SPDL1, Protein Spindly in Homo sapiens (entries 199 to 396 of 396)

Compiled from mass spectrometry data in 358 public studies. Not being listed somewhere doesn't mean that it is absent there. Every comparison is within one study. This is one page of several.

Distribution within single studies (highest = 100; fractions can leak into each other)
- fractions of HEK293T cells: SEC61b-positive ER membrane vesicles 100, microsomes 23, whole 21

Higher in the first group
- BRAF-inhibitor-resistant A375R vs parental A375, both DMSO-treated, in BRAF-inhibitor-resistant human A375R melanoma cells selected with PLX4032 vs human A375 melanoma cells: 1.9× (n=4)
- NS1 G184R vs NS1 G184 virus (dsRNA-binding mutant, F103/M106 background), in human A549 cells: 1.6× (n=6)
- EBV infection (2 days) vs uninfected, in primary B cells isolated from human peripheral blood and cultured: 2.3× (n=3)
- EBV infection (4 days) vs uninfected, in primary B cells isolated from human peripheral blood and cultured: 5.4× (n=3)
- EBV infection (7 days) vs uninfected, in primary B cells isolated from human peripheral blood and cultured: 4.8× (n=3)
- EBV infection (14 days) vs uninfected, in primary B cells isolated from human peripheral blood and cultured: 3.7× (n=3)
- EBV infection (28 days) vs uninfected, in primary B cells isolated from human peripheral blood and cultured: 3.5× (n=3)
- BRG1 knockout after 8 months vs early time point, in human HCT116 colorectal cancer cells: 1.4× (n=2)
- MG132 vs untreated, in wild type, in cytosolic fraction of human HEK293 cells: 1.6× (n=3)
- MLN4924 (2 µM, 24 h) vs DMSO, in human HEK293T cells: 1.7× (n=3)
- MG132 vs DMSO in complete medium, in human HEK293T cells: 2.3× (n=4)
- MLN4924 vs DMSO in complete medium, in human HEK293T cells: 2× (n=4)
- MG132 vs DMSO in cysteine-free medium, in human HEK293T cells: 1.6× (n=4)
- 14 days on 3D PDMS scaffolds vs day 0, in CD34-positive hematopoietic stem cells from mobilized peripheral blood of healthy donors, expanded in vitro: 2.8× (n=4)
- NCGC-6782 (1 µM, 24 h) vs DMSO, in human HT-1080 cells: 2.5× (n=4)
- 10 h (G2) vs 0 h after release from palbociclib arrest, in human hTERT-RPE-1 cells synchronised with palbociclib: 1.6× (n=2)
- 15 h (M/early G1) vs 0 h after release from palbociclib arrest, in human hTERT-RPE-1 cells synchronised with palbociclib: 1.7× (n=2)
- day 1 vs day 0 of neuronal differentiation, in H9 human embryonic stem cells differentiating into induced neurons by NGN2 induction: 1.9× (n=2)
- iPSC 201B7 vs parental dermal fibroblasts, in human induced pluripotent stem cells 201B7 vs human dermal fibroblasts HDF1388 in culture: 2.5× (n=3)
- chronic BRAF-inhibitor resistant vs parental, both DMSO-treated, in human K029A melanoma cells: 1.9× (n=3)
- pitavastatin plus GGPP vs pitavastatin alone, in BRAF-inhibitor resistant cells, in human K029A melanoma cells: 1.9× (n=3)
- large cell carcinoma vs adenocarcinoma, in early-stage non-small cell lung cancer tumours: 1.3× (n=22)
- large cell neuroendocrine carcinoma vs adenocarcinoma, in early-stage non-small cell lung cancer tumours: 1.7× (n=10)
- TGF-β1 vs untreated, in human LX-2 hepatic stellate cell line lysates: 1.9× (n=6)
- CX-5461 (18 h) vs untreated, in human MDA-MB-231 breast cancer cells: 1.9× (n=5)
- ALKAL2 (24 h) vs untreated, in human NB1 neuroblastoma cells: 1.7× (n=2)
- wheldone (1 µM, 24 h) vs DMSO, in human OV231 ovarian cancer cells: 1.8× (n=3)
- PC3 prostate cancer cells vs benign RWPE-1 cells, both in MEM, in human PC3 prostate cancer cells vs human RWPE-1 benign prostate epithelial cells: 1.7× (n=3)
- palbociclib alone (enlarged) vs palbociclib plus Torin1 for 6 days, in human RPE1 cells arrested in G1 with palbociclib: 1.4× (n=3)
- VZV infection (48 h) vs uninfected, in human SK-N-BE2 neuroblastoma cells: 1.9× (n=12)
- VZV infection (30 h) vs uninfected, in human SK-N-BE2 neuroblastoma cells: 1.9× (n=4)
- temozolomide for 21 days vs untreated, in human U251 glioblastoma cells under continuous temozolomide treatment: 1.5× (n=5)

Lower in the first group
- 6 Gy irradiation (48 h) vs untreated, in PBRM1 knockout cells, in human 1BR3-hTERT immortalized fibroblasts: 3.5× (n=2)
- dBET6-resistant vs parental, in human A1847 ovarian cancer cells: 1.6× (n=4)
- thalidomide-degrader-resistant vs parental, in human A1847 ovarian cancer cells: 1.7× (n=4)
- vemurafenib (24 h) vs untreated, in human A375 melanoma cells: 3.5× (n=3)
- CR-1-31-B (10 nM, 36 h) vs DMSO, in human A375 melanoma cells: quantified only in A375 DMSO (n=4)
- CR-1-31-B (10 nM, 36 h) vs DMSO, in BRAF-inhibitor-resistant human A375R melanoma cells selected with PLX4032: 2× (n=4)
- gefitinib (48 h) vs untreated, both with control siRNA, in human A431 epidermoid carcinoma cells: 1.4× (n=3)
- PR8 wild-type influenza A virus infection vs mock, in human A549 cells: 1.6× (n=6)
- PR8 virus with NS1 F103/M106 infection vs mock, in human A549 cells: 1.8× (n=6)
- SARS-CoV-2 infection (24 h) vs mock, in human A549-ACE2 cells: 1.6× (n=4)
- tubercidin vs DMSO, SARS-CoV-2 infected, in human A549-ACE2 cells: quantified only in SARS-CoV-2 DMSO (n=4)
- SARS-CoV-2 infection (24 h) vs uninfected, in human A549-ACE2 cells: 1.3× (n=2)
- 20 µM E2 vs untreated, in human BT474 breast cancer cells: 2.5× (n=4)
- 3 µM Compound X (18 h) vs DMSO vehicle, in primary human intrahepatic cholangiocytes grown in culture: 1.6× (n=3)
- cortical organoids (IDMA medium) vs undifferentiated iPSCs, in 10-week cortical organoids differentiated from human induced pluripotent stem cells vs human induced pluripotent stem cells (UCLiOO017-A-1 line): quantified only in iPSC (n=3)
- Torin vs DMSO, in cultured human cells (FamC set): 1.3× (n=4)
- Torin plus ATR inhibitor vs Torin alone, in cultured human cells (FamB set): 1.4× (n=4)
- embryoid body differentiation vs undifferentiated stem cells, in embryoid bodies differentiated from human HS980 embryonic stem cells vs human HS980 embryonic stem cells: 1.5× (n=3)
- orthochromatic stage vs polychromatophilic stage, in FACS-sorted erythroid cells from in vitro differentiation of human CD34+ hematopoietic stem and progenitor cells: 1.9× (n=4)
- YRDC knockdown vs control knockdown, both in high threonine medium, in human GSC456 glioblastoma stem cells: 1.3× (n=4)
- BI03058451 (1 µM, 24 h) vs DMSO, in human HEK293 cells: 1.5× (n=3)
- cycloheximide (100 µg/ml, 24 h) vs DMSO, in human HEK293 cells: 1.5× (n=3)
- CC-885 (1 µM, 24 h) vs DMSO, in human HEK293 cells: 1.4× (n=3)
- AIFM1 knockout vs wild type, in AIFM1 complex size-exclusion fractions (100-200 kDa) of lysates from human HEK293T cells: quantified only in Wild type (n=4)
- MVA infection with cytosine arabinoside (18 h) vs mock-infected, in human HFFF-TERT telomerase-immortalised foreskin fibroblasts: 2.7× (n=2)
- heat-inactivated MVA (18 h) vs mock-infected, in human HFFF-TERT telomerase-immortalised foreskin fibroblasts: 2.7× (n=2)
- narciclasine (24 h) vs DMSO, in human HMC3 microglial cells: 1.7× (n=3)
- RSL3 vs vehicle (DMSO), in human HT-1080 fibrosarcoma cells: 1.6× (n=3)
- PHD2 and GSTP1 double knockout vs control, in human HT29 colorectal cancer cells: 2.1× (n=3)
- hypoxia (24 h) vs normoxia, both vehicle control, in human HUVEC-CS endothelial cells cultured in SILAC medium: 7.8× (n=3)
- replicative senescent vs proliferative, in NP-40-soluble fraction of human IMR90 lung fibroblasts: 1.8× (n=4)
- replicative senescent vs proliferative, both ATP-supplemented, in NP-40-soluble fraction of human IMR90 lung fibroblasts: 2.1× (n=4)
- replicative senescent vs proliferative, in total lysate of human IMR90 lung fibroblasts: 1.6× (n=4)
- Inflachromene (5 days) vs untreated, in proliferative early-passage human IMR90 lung fibroblasts: 3.5× (n=3)
- DMAG-17 (3 days) vs untreated, in proliferative early-passage human IMR90 lung fibroblasts: 2.4× (n=3)
- serum starvation (0.01% FBS, 1 day) vs complete medium, in proliferative early-passage human IMR90 lung fibroblasts: 6.4× (n=3)
- hydrogen peroxide (2 h, lysed 24 h later) vs untreated, in proliferative early-passage human IMR90 lung fibroblasts: 1.8× (n=3)
- replicative senescence vs proliferative cells, in human IMR90 lung fibroblasts: 1.8× (n=4)
- induced hepatocytes vs iPSCs, both control, in induced hepatocytes differentiated from human iPSCs in culture vs human induced pluripotent stem cells: quantified only in iPSC control (n=5)
- Ngn2-induced neurons (18 days) vs hiPSCs, in human hiPSC-derived Ngn2-induced neurons vs human hiPSCs: 7.5× (n=2)
- day 4 vs day 0 of neuronal differentiation, in H9 human embryonic stem cells differentiating into induced neurons by NGN2 induction: 1.5× (n=2)
- day 6 vs day 0 of neuronal differentiation, in H9 human embryonic stem cells differentiating into induced neurons by NGN2 induction: 1.5× (n=2)
- day 8 vs day 0 of neuronal differentiation, in H9 human embryonic stem cells differentiating into induced neurons by NGN2 induction: 1.8× (n=2)
- day 10 vs day 0 of neuronal differentiation, in H9 human embryonic stem cells differentiating into induced neurons by NGN2 induction: 1.8× (n=2)
- day 12 vs day 0 of neuronal differentiation, in H9 human embryonic stem cells differentiating into induced neurons by NGN2 induction: 1.9× (n=2)
- day 7 of neuronal induction vs undifferentiated iPSCs, in human iPSC-derived cells carrying doxycycline-inducible NGN2, cultured feeder-free: 2.5× (n=3)
- day 14 of neuronal induction vs undifferentiated iPSCs, in human iPSC-derived cells carrying doxycycline-inducible NGN2, cultured feeder-free: 1.7× (n=3)
- day 17 of differentiation vs day 0, in human induced pluripotent stem cells differentiated into keratinocytes in culture: 4.4× (n=5)
- day 3 of neuronal differentiation vs undifferentiated iPSCs, in human KOLF2.1J iPSCs differentiated into neurons in culture: 2.1× (n=5)
- day 7 of neuronal differentiation vs undifferentiated iPSCs, in human KOLF2.1J iPSCs differentiated into neurons in culture: 5× (n=5)
- day 10 of neuronal differentiation vs undifferentiated iPSCs, in human KOLF2.1J iPSCs differentiated into neurons in culture: 6× (n=5)
- day 14 of neuronal differentiation vs undifferentiated iPSCs, in human KOLF2.1J iPSCs differentiated into neurons in culture: quantified only in day 0 (n=5)
- day 21 of neuronal differentiation vs undifferentiated iPSCs, in human KOLF2.1J iPSCs differentiated into neurons in culture: 3.6× (n=5)
- day 5 vs day 0 of doxycycline-induced NGN3 differentiation, in human NGN3-inducible iPSC-derived neurons (NGN3m line) differentiated in culture: quantified only in Day 0 (n=3)
- day 5 vs day 3 of doxycycline-induced NGN3 differentiation, in human NGN3-inducible iPSC-derived neurons (NGN3m line) differentiated in culture: quantified only in Day 3 (n=3)
- day 7 of differentiation vs day 0 iPSCs, in human Ff-I01 iPSCs differentiated into hepatocyte-like cells in 2D culture: 1.7× (n=3)
- day 9 of differentiation vs day 0 iPSCs, in human Ff-I01 iPSCs differentiated into hepatocyte-like cells in 2D culture: 1.6× (n=3)
- day 11 of differentiation vs day 0 iPSCs, in human Ff-I01 iPSCs differentiated into hepatocyte-like cells in 2D culture: 2.4× (n=3)
- day 13 of differentiation vs day 0 iPSCs, in human Ff-I01 iPSCs differentiated into hepatocyte-like cells in 2D culture: 2.4× (n=3)
- heat shock (0 h recovery) vs mock shock, in NP-40-soluble proteins of human K562 cells: 1.4× (n=3)
- differentiation day 1 (24 h) vs proliferating myoblasts (day -1), in immortalized human KM155C25 skeletal muscle satellite cells: 3.1× (n=3)
- differentiation day 2 (48 h) vs proliferating myoblasts (day -1), in immortalized human KM155C25 skeletal muscle satellite cells: 3.4× (n=3)
- differentiation day 3 (72 h) vs proliferating myoblasts (day -1), in immortalized human KM155C25 skeletal muscle satellite cells: 3.1× (n=3)
- differentiation day 4 (96 h) vs proliferating myoblasts (day -1), in immortalized human KM155C25 skeletal muscle satellite cells: 3.3× (n=3)
- compound T (48 h) vs DMSO, in human LNCaP cells: 4.4× (n=3)
- A-83-01 vs no inhibitor, both with TGFb, in human LX2 hepatic stellate cells: 1.9× (n=3)
- STARD7 shRNA knockdown vs control shRNA, in human MCF7 breast cancer cells: 2.2× (n=3)
- long-term estrogen-deprived (LTED) cells in their own estrogen-free medium vs parental cells in normal medium, in human MCF7 breast cancer cells: 1.5× (n=3)
- long-term estrogen deprivation vs parental regular medium, in human MCF7 breast cancer cells: 1.5× (n=3)
- CD44 siRNA knockdown vs control, in human MDA-MB-231 breast cancer cells: 1.4× (n=3)
- palbociclib (7 days) vs DMSO, in serum-containing medium, in human MDA-MB-231 breast cancer cells: 2.1× (n=2)
- palbociclib (7 days) vs DMSO, serum-free medium for the last 24 h, in human MDA-MB-231 breast cancer cells: 1.6× (n=3)
- doxycycline-induced CTTN knockdown vs uninduced, in Mel-167 circulating melanoma tumor cell line with doxycycline-inducible CTTN shRNA: 2.8× (n=3)
- palbociclib (24 h) vs DMSO, in human MM.1S multiple myeloma cells: 1.8× (n=2)
- YKL-06-102 (24 h) vs DMSO, in human MM.1S multiple myeloma cells: 1.7× (n=2)
- E14 (1 µM, 18 h) vs DMSO, in human MM.1S multiple myeloma cells: 2.1× (n=4)
- PMA (96 h) vs untreated, in human MO3.13 oligodendroglial cell line: 1.5× (n=3)
- ALKAL2 with lorlatinib vs ALKAL2 alone, 24 h, in human NB1 neuroblastoma cells: 2.5× (n=2)
- IFN-γ (48 h) vs no IFN-γ, both with negative control siRNA, in human NCI-H1944 lung adenocarcinoma cells: 1.5× (n=3)
- IFN-γ (24 h) vs no IFN-γ, both with PTP4A1 siRNA, in human NCI-H1944 lung adenocarcinoma cells: 1.3× (n=3)
- IFN-γ (48 h) vs no IFN-γ, both with PTP4A1 siRNA, in human NCI-H1944 lung adenocarcinoma cells: 1.7× (n=3)
- doxycycline-induced CDS2 knockout vs DMSO vehicle, in human OMM2.5 uveal melanoma cells expressing Cas9 with a doxycycline-inducible CDS2 sgRNA: 3.1× (n=3)
- RMC-7977 (24 h) vs DMSO, in human PANC-1 pancreatic cancer cells: 2.1× (n=3)
- RMC-7977 (168 h) vs DMSO, in human PANC-1 pancreatic cancer cells: 3.1× (n=3)
- day 59 duct-like organoids vs day 13 pancreatic progenitors, in pancreatic cells differentiated in vitro from human embryonic stem cell line HUES8: 1.8× (n=3)
- compound T (48 h) vs DMSO, in human PC3 cells: 4.1× (n=3)
- β-boswellic acid (50 µM, 48 h) vs untreated, in human PC-3 prostate cancer cells: 3.7× (n=3)
- day 3 vs day 0 of neuronal induction, 2D culture, in human ReNcell neural stem cells differentiated into neurons: 3× (n=2)
- day 8 vs day 0 of neuronal induction, 2D culture, in human ReNcell neural stem cells differentiated into neurons: 2.5× (n=2)
- day 18 vs day 0 of neuronal induction, 2D culture, in human ReNcell neural stem cells differentiated into neurons: 2× (n=2)
- day 18 vs day 0 of neuronal induction, 3D culture, in human ReNcell neural stem cells differentiated into neurons: 1.5× (n=2)
- doxycycline-induced EWSR1-FLI1 knockdown vs untreated, in human RH-1 Ewing sarcoma cells with doxycycline-inducible EWSR1-FLI1 shRNA: 2.2× (n=3)
- palbociclib 6 days vs 2 days, in human RPE1 cells arrested in G1 with palbociclib: 1.6× (n=3)
- 10 µM TBBPA vs DMSO (8 days), in in vitro differentiated human SGBS adipocytes: 2.9× (n=4)
- differentiation for 10 days vs undifferentiated, wild type, in human SH-SY5Y neuroblastoma cells: 11× (n=3)
- 10-fold excess cysteine vs complete medium (24 h), in human SKBR3 cells: 1.9× (n=3)
- doxycycline-induced EWSR1-FLI1 knockdown vs untreated, in human SK-ES-1 Ewing sarcoma cells with doxycycline-inducible EWSR1-FLI1 shRNA: 2× (n=3)
- CDS2 knockout vs control sgRNA, in human SK-MEL-2 melanoma cells: 1.5× (n=4)
- hypoxia vs normoxia, both at pH 6.4, in human SW1222 colorectal cancer cells: 3.8× (n=3)
- acidic pH 6.4 vs pH 7.4, both in hypoxia, in human SW1222 colorectal cancer cells: 3.7× (n=3)
- SW620 vs SW480 cells, in human SW620 colorectal adenocarcinoma cells vs human SW480 colorectal adenocarcinoma cells: 1.7× (n=3)
- GPX1 shRNA knockdown vs non-targeting control shRNA, in human T-5H-FC#1 myxoid liposarcoma model cells transduced with lentiviral shRNA, grown as adherent monolayer cultures: 2.5× (n=3)
- 40 nM bis-HTE-dd-cGAMP for 18 h vs untreated, in human THP-1 monocytic cells: 1.6× (n=4)
- MVA infection (12 h) vs mock-infected (12 h), in PMA-differentiated human THP-1 macrophages: 2.4× (n=2)
- MVA infection with cytosine arabinoside (12 h) vs mock-infected (12 h), in PMA-differentiated human THP-1 macrophages: 2.4× (n=2)
- temozolomide for 6 days vs untreated, in human U251 glioblastoma cells under continuous temozolomide treatment: 1.7× (n=5)
- Nutlin-3a (24 h) vs DMSO, in parental cells, in human U2OS osteosarcoma cells: 5.1× (n=10)
- 100 mM ethanol for 48 h vs untreated, in human VL-17A cells (HepG2 derivative overexpressing alcohol dehydrogenase and CYP2E1): 1.7× (n=5)
- aging vs control, in human WI-38 fibroblast cells: 2.1×

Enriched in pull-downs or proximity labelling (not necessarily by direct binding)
- KRAS G12V PhastID pull-down vs no-bait control, in PhastID proximity-labeling streptavidin pull-downs from human A549 cells: 2.5× (n=3)
- BirA*-TLK2 pull-down vs BirA* alone, in streptavidin pull-downs of biotinylated proteins from human AD-293 cells transiently expressing BirA* fusions, grown with biotin: 5.2× (n=9)
- TurboID-KCNK3 pull-down vs YFP or empty-vector control, in streptavidin pull-downs of biotinylated proteins from human cells expressing TurboID constructs: quantified only in TurboID-KCNK3 (n=4)
- BirA*-CAPAM pull-down vs NLS-BirA*, in streptavidin BioID pull-downs from human HEK293 T-REx Flp-In cells: 2.4× (n=3)
- anti-FLAG (FLAG-TCF7L1) pull-down vs IgG control, in chromatin immunoprecipitates from doxycycline-induced human H9-TCF7L1 embryonic stem cells: quantified only in FLAG-TCF7L1 (n=3)
- anti-IGF2BP3 pull-down vs control IgG, DMSO vehicle, in anti-IGF2BP3 or control IgG immunoprecipitates from human HCT116 cells: 71× (n=3)
- anti-IGF2BP3 pull-down vs control IgG, tunicamycin, in anti-IGF2BP3 or control IgG immunoprecipitates from human HCT116 cells: 92× (n=3)
- anti-IGF2BP3 pull-down with RNase wash vs control IgG, DMSO vehicle, in anti-IGF2BP3 or control IgG immunoprecipitates from human HCT116 cells: 75× (n=3)
- BirA*Flag-tLT330 pull-down vs BirA*Flag alone, in streptavidin pull-downs from human HEK293 cells: 2.7× (n=3)
- tLT330-BirA*Flag pull-down vs BirA*Flag alone, in streptavidin pull-downs from human HEK293 cells: 4.6× (n=3)
- BirA-RAD18 vs BirA control, both UV-exposed with biotin, in streptavidin pull-downs from human HEK-293 cells expressing AP-ubiquitin and BirA constructs: 2.2× (n=3)
- HA-miniTurboID-DPP9 S730A pull-down vs cells without bait, both with thapsigargin, in streptavidin pull-downs of biotinylated proteins from human HEK293 DPP9 knockout Flp-In T-REx cells: quantified only in mTB-DPP9 S730A bait (n=2)
- active ARL5A (Q70L) bait vs BioID2 alone, in NeutrAvidin pull-downs of biotinylated proteins from human HEK293T cells expressing mitochondria-targeted BioID2 fusions: 2.8× (n=3)
- inactive ARL5A (T30N) bait vs BioID2 alone, in NeutrAvidin pull-downs of biotinylated proteins from human HEK293T cells expressing mitochondria-targeted BioID2 fusions: 4.8× (n=3)
- BirA*-LSD1 pull-down vs BirA*-NLS, in streptavidin pull-downs from human HEK293T cells transiently expressing BirA* fusion proteins: 2.7× (n=3)
- HDAC1-BirA* pull-down vs BirA*-NLS, in streptavidin pull-downs from human HEK293T cells transiently expressing BirA* fusion proteins: 3× (n=3)
- BirA*-CoREST1 pull-down vs BirA*-NLS, in streptavidin pull-downs from human HEK293T cells transiently expressing BirA* fusion proteins: 3.5× (n=3)
- TurboID-FOXQ1 pull-down vs TurboID alone, in streptavidin pull-downs from human HEK293T cells expressing TurboID, treated with biotin: quantified only in TurboID-FOXQ1 (n=4)
- PSMA4-BirA* pull-down vs BirA* alone, in streptavidin pull-downs from human HEK293T (Flp-In T-REx 293) cells with tetracycline-induced expression of the biotin ligase BirA*, grown with biotin: 3.3× (n=4)
- TurboID-FOXQ1 vs TurboID alone, both with CHIR99021, in streptavidin pull-downs from human HEK293T cells expressing a TurboID construct: 13× (n=3)
- BioID-Myc-EYA4 pull-down vs BioID-Myc alone, in streptavidin pull-downs of biotinylated proteins from human HEK293T cells expressing BioID-Myc constructs: 3.6× (n=4)
- TRMT112-BirA* pull-down vs BirA* alone, in BioID streptavidin pull-downs from human HEK293T cells: 4.7× (n=5)
- TRMT112-BirA* pull-down vs eGFP-BirA*, in BioID streptavidin pull-downs from human HEK293T cells: 3.8× (n=5)
- ZNF746 miniTurbo pull-down (DMSO) vs NLS-miniTurbo control, in streptavidin pull-downs of biotinylated proteins from human HEK293T cells expressing miniTurbo fusions: 2.3× (n=3)
- split TurboID tau repeat domain proximity labeling vs mock transfection, in streptavidin pull-downs of biotinylated proteins from human HEK293T cells: quantified only in split TurboID TauRD (n=6)
- BirA-TAZ pull-down vs BirA empty, in streptavidin BioID pull-downs from human LX-2 hepatic stellate cells: 2× (n=3)
- HILPDA-TurboID pull-down vs NES-TurboID pull-down, in streptavidin pull-downs from human RCC4 clear cell renal carcinoma cells expressing TurboID fusions: quantified only in HILPDA bait (n=2)
- NS5 BioID vs negative control, in BioID proximity-labelled proteins from human T-REx HEK293 cells: 3.9× (n=4)

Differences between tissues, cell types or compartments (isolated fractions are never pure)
- fibroblasts vs iPSCs, in Homo sapiens: 2.8× lower (n=3)
- foreskin fibroblasts vs H9 embryonic stem cells, in Homo sapiens: 1.3× higher (n=3)
- nuclear fraction vs cytoplasmic fraction, in Homo sapiens HEK293F cells: 4× higher (n=4)
- HepG2 cells vs PH5CH hepatocytes, in Homo sapiens: 5× lower (n=3)
- HLE cells vs PH5CH hepatocytes, in Homo sapiens: 4× higher (n=3)
- HT-29 cells vs iPSCs, in Homo sapiens: 1.5× lower (n=3)
- nucleus vs whole cell input, in human neural stem cells: 1.9× lower (n=4)
- nucleus vs cytosol, in human neural stem cells: 2.3× lower (n=4)
- RKO cells vs iPSCs, in Homo sapiens: 2.8× lower (n=3)

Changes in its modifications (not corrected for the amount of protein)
- S515 phosphorylation (Q96EA4): MRTX1257 (24 h) vs DMSO, in human NCI-H358 lung cancer cells: 2.1× lower (n=4)
- S515 phosphorylation (Q96EA4): 10% serum (10 min) vs untreated, in human HaCaT cells: 2.1× lower (n=4)
- S515 phosphorylation (Q96EA4): MRTX1257 (24 h) vs DMSO, in human MIA PaCa-2 pancreatic cancer cells: 2× lower (n=4)
- S515 phosphorylation (Q96EA4): DYRK1B-SFB overexpression (doxycycline, 36 h) vs DYRK1B control line, in human RPE1 epithelial cells: 2.1× higher (n=2)
- S515 phosphorylation (Q96EA4): MRTX1257 (24 h) vs DMSO, in human SW837 colorectal cancer cells: 1.6× lower (n=4)
- S555 phosphorylation (Q96EA4): 30 min anti-IgM stimulation vs unstimulated, both with DMSO solvent, in human BL-2 Burkitt lymphoma cells: 1.9× higher (n=2)
- S555 phosphorylation (Q96EA4): MRTX1257 (24 h) vs DMSO, in human NCI-H358 lung cancer cells: 2.4× lower (n=4)
- S555 phosphorylation (Q96EA4): activation for 15 min vs unstimulated, in human Jurkat T cells: 1.7× higher (n=3)
- S555 phosphorylation (Q96EA4): activation for 18 h vs unstimulated, in human Jurkat T cells: 1.9× higher (n=3)
- S555 phosphorylation (Q96EA4): MRTX1257 (24 h) vs DMSO, in human MIA PaCa-2 pancreatic cancer cells: 2.8× lower (n=4)
- S555 phosphorylation (Q96EA4): copanlisib (24 h) vs vehicle control (24 h), in human pancreatic ductal adenocarcinoma cells: 2.9× lower (n=3)
- S555 phosphorylation (Q96EA4): copanlisib plus subasumstat (24 h) vs vehicle control (24 h), in human pancreatic ductal adenocarcinoma cells: 2.8× lower (n=3)
- S555 phosphorylation (Q96EA4): USP7 inhibitor (2 h) vs untreated, in human retinal pigment epithelial cells: 1.3× lower (n=3)
- S555 phosphorylation (Q96EA4): USP7 inhibitor (4 h) vs untreated, in human retinal pigment epithelial cells: 1.4× lower (n=2)
- S555 phosphorylation (Q96EA4): DYRK1B-SFB overexpression (doxycycline, 36 h) vs DYRK1B control line, in human RPE1 epithelial cells: 1.6× lower (n=2)
- S555 phosphorylation (Q96EA4): DYRK1A(WT)-SFB overexpression vs parental, in human RPE-1 retinal pigment epithelial cells: 3× lower (n=4)
- S555 phosphorylation (Q96EA4): kinase-dead DYRK1A(K188R)-SFB vs wild-type DYRK1A-SFB overexpression, in human RPE-1 retinal pigment epithelial cells: 3× higher (n=4)
- S555 phosphorylation (Q96EA4): 8 days vs 0 min of differentiation, in human pluripotent stem cells differentiating into cerebral organoids: 1.5× lower (n=4)
- S555 phosphorylation (Q96EA4): MRTX1257 (24 h) vs DMSO, in human SW837 colorectal cancer cells: 1.7× lower (n=4)